Small molecules identified across pooled tissues of the legume Cheniella glauca

Cheniella glauca is a climbing woody legume of southern China and Southeast Asia, formerly placed in Bauhinia (subfamily Cercidoideae of the Fabaceae). Several of its tissues were profiled by liquid chromatography with tandem mass spectrometry, and the fragment spectra were pooled into a single reference library with redundant spectra removed. Compounds were named by matching these spectra against reference libraries, so this is a qualitative inventory rather than a measure of amounts.

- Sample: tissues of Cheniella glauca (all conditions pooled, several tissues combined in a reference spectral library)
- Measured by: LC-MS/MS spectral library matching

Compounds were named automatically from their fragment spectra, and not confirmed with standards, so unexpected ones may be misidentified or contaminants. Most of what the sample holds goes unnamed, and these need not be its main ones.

- 3,4,5-Trimethoxyphenol
- 3-O-Methylquercetin
- 5'-Methylthioadenosine
- Dihydrokaempferol
- Gallic acid
- Glutamic acid
- Hemiphloin
- Jaranol
- Jasmonic acid
- Loliolide
- Lyoniresinol
- Pinocembrin
- Proline
- Sakuranetin
- Sinapic acid
- Tryptophan

Most identifications are phenolic: the flavanones pinocembrin and sakuranetin, the dihydroflavonol dihydrokaempferol, the O-methylated flavonols 3-O-methylquercetin and jaranol, the phenolic acids gallic and sinapic acid, and the lignan lyoniresinol. Jasmonic acid, a defence hormone, and loliolide, a carotenoid breakdown product common in plants, also appear. Because tissues were combined, no compound can be assigned to a particular organ.